== CREB-regulated transcription coactivator 1 (Crtc1) in Rattus norvegicus [Q157S1] ==

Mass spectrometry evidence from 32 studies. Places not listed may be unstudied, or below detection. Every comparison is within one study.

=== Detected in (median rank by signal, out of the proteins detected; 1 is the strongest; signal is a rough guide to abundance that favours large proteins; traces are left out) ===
  cerebellum molecular layer	#1200 of 5100 (1 study)
  visual cortex	#960 of 1900 (1 study)
  medial amygdala	#1500 of 4500 (1 study)
  cerebellar white matter	#1700 of 4900 (1 study)
  medial prefrontal cortex	#2000 of 4500 (1 study)
  hippocampus	#2100 of 4800 (7 studies, 1100 to 3200)
  neocortex	#1800 of 3300 (1 study)
  brain	#2100 of 3300 (5 studies, 1900 to 3800)
  frontal cortex	#2900 of 5800 (2 studies, 1700 to 4100)
  neurointermediate lobe of pituitary	#3400 of 7400 (2 studies, 3200 to 3600)
  spinal cord	#3200 of 6200 (3 studies, 3000 to 3800)
  lateral septum	#2500 of 3800 (1 study)
  cortical neurons	#2800 of 4700 (1 study)
  INS-1 cells	#3100 of 5000 (1 study)
  trigeminal ganglion	#3300 of 4800 (1 study)
  INS-1E cells	#5200 of 10000 (1 study)
  primitive heart tube	#4700 of 7100 (1 study)
  heart primordium	#4900 of 7200 (1 study)

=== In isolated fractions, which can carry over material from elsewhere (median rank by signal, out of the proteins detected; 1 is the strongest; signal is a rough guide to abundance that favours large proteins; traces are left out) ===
  INS-1E cells, cytoplasm	#1800 of 6800 (1 study)

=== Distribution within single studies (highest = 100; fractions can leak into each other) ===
  fractions of INS-1E cells: cytoplasm 100, whole 17, membranes 1

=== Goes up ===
  ATG5 knockout vs wild type [rat PC12 cells (total cell lysate)]: 1.6× (n=3)

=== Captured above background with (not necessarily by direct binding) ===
  wild-type 14-3-3 pull-down vs K49E mutant 14-3-3 pull-down, both with vehicle [GST-14-3-3 epsilon pull-downs from cortical neuron lysate of embryonic rats]: quantified only in WT vehicle (n=3)

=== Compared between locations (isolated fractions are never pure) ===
  cytoplasm vs total lysate [Rattus norvegicus INS-1E cells]: 4.3× higher (n=3)
  membrane fraction vs total lysate [Rattus norvegicus INS-1E cells]: 13× lower (n=3)

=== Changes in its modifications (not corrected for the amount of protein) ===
  S308 phosphorylation (Q157S1): cyclosporine A (3 days) vs saline vehicle [kidney of Wistar rats]: 1.5× higher (n=4)
  S584 and/or S587 phosphorylation (Q157S1): hyperosmotic stress vs untreated [differentiated rat L6 myotubes]: 5.8× higher (n=3)